**Ceramides and sphingomyelins in feces of healthy six-month-old human infants**

Feces from healthy six-month-old infants in an asthma and allergy birth cohort were analysed by targeted LC-MS/MS for ceramides and sphingomyelins with different N-acyl chains. Sphingolipids in the gut come from the diet, especially milk, from shed intestinal cells and from gut microbes. Intestinal enzymes break sphingomyelin down to ceramide and further to sphingoid bases.

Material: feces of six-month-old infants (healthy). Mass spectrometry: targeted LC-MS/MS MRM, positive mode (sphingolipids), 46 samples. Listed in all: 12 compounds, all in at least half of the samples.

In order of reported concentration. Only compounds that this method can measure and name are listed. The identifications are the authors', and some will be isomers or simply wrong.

rank,compound
1,Cer 18:1;O2/16:0
2,Cer 18:1;O2/24:0
3,Cer 18:1;O2/18:0
4,Cer 18:1;O2/14:0
5,Cer 18:1;O2/24:1
6,Cer 18:1;O2/18:1
7,Cer 18:1;O2/20:0
8,SM 18:1;O2/16:0
9,SM 18:1;O2/18:0
10,SM 18:1;O2/24:1
11,SM 18:1;O2/24:0
12,SM 18:1;O2/18:1

Ceramides outweigh their sphingomyelin counterparts for every acyl chain measured in both forms, which fits digestion of dietary and cellular sphingomyelin to ceramide in the intestine. Cer 18:1;O2/16:0 leads, and palmitate is a dominant fatty acid in milk. The sphingoid base is assumed to be sphingosine (d18:1) in these names.